== itih3b.2, Zgc:112265 in Danio rerio ==

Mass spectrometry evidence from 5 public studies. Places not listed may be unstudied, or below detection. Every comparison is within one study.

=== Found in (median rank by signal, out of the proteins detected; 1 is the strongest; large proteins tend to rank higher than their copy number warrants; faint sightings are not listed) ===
sperm | rank 190 of 4700 (1 study)
larva | rank 900 of 6000 (1 study)
liver | rank 1100 of 5200 (1 study)
gastrointestinal tract | rank 660 of 1700 (1 study)
larval trunk | rank 2500 of 6800 (1 study)

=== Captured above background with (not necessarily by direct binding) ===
AHA-labeled (4 mM, 48 h) vs unlabeled control — BONCAT (DBCO-agarose click) pull-downs from whole zebrafish larvae — 13x (n=3)